Ubiquitin carboxyl-terminal hydrolase 6 (UBP6) in Arabidopsis thaliana

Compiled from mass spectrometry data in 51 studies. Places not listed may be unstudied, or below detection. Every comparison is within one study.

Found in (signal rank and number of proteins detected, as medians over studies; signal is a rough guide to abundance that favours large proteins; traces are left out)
- cell suspension culture; #170 of 4800 (1 study)
- root; #680 of 5700 (6 studies, 390 to 1600)
- mature pollen; #590 of 3700 (1 study)
- cultured cells; #590 of 3500 (3 studies, 310 to 710)
- embryo; #450 of 1900 (1 study)
- shoot; #1000 of 4400 (5 studies, 950 to 2100)
- seed; #690 of 1400 (3 studies, 470 to 700)
- rosette; #1100 of 3100 (4 studies, 810 to 1900)
- seedling; #1200 of 4000 (17 studies, middle half 950 to 1600)
- leaf epidermis; #1400 of 3700 (1 study)
- whole plant; #1600 of 4600 (5 studies, 980 to 2900)
- leaf; #1300 of 3000 (5 studies, 620 to 1600)
- dry seed; #1300 of 2800 (1 study)
- leaf epidermis (Arabidopsis thaliana with Fusarium graminearum); #1800 of 3600 (1 study)

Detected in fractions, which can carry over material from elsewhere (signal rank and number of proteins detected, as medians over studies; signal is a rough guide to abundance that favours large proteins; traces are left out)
- cell suspension culture, soluble fraction; #190 of 6000 (1 study)
- seed, polysomes; #1200 of 6400 (1 study)
- seed, monosomes; #1600 of 6300 (1 study)

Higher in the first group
- cold (5 °C, 7 days) in the dark vs 20 °C at standard light, both with dexamethasone — leaves of hydroponically grown Arabidopsis thaliana Col-0 wild-type plants — 6.4-fold
- Cvi-0 vs Col-0, imbibed seeds, monosomal fraction — seeds of Arabidopsis thaliana accession Cvi-0 vs seeds of Arabidopsis thaliana accession Col-0 — 2.8-fold (n=3)
- Cvi-0 vs Col-0, imbibed seeds, polysomal fraction — seeds of Arabidopsis thaliana accession Cvi-0 vs seeds of Arabidopsis thaliana accession Col-0 — 3.1-fold (n=3)
- nitrogen starvation vs control with nitrogen, in atg7 knockout — Arabidopsis thaliana plants — 1.6-fold (n=4)

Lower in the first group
- 72 h vs 48 h after imbibition — seeds of Arabidopsis thaliana Col-0 — 1.9-fold (n=3)
- 48 h white light vs 0 h (etiolated) — whole seedlings of Arabidopsis thaliana Col-0 grown 3 days in the dark — 1.8-fold (n=3)
- 72 h white light vs 0 h (etiolated) — whole seedlings of Arabidopsis thaliana Col-0 grown 3 days in the dark — 2.1-fold (n=3)
- 96 h white light vs 0 h (etiolated) — whole seedlings of Arabidopsis thaliana Col-0 grown 3 days in the dark — 2.1-fold (n=3)